**CD177 – CD177 molecule, Sus scrofa**

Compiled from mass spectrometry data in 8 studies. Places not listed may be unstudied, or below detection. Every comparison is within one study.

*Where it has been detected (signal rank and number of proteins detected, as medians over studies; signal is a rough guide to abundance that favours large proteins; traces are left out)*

  airway leukocytes	#280 of 2400 (1 study)
  lung	#430 of 2800 (2 studies, 370 to 490)
  lung upper lobe	#1200 of 2900 (1 study)
  lung	#1500 of 4200 (2 studies, 1500 to 1600)
  sperm	#1100 of 1800 (1 study)
  lung lower lobe	#1500 of 3200 (1 study)
  heart	#1300 of 2400 (1 study)
  liver	#3700 of 5600 (1 study)

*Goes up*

  endpoint after lavage and harmful ventilation vs before injury [lung biopsies of anaesthetised Yorkshire pigs]: 3.8x (n=2)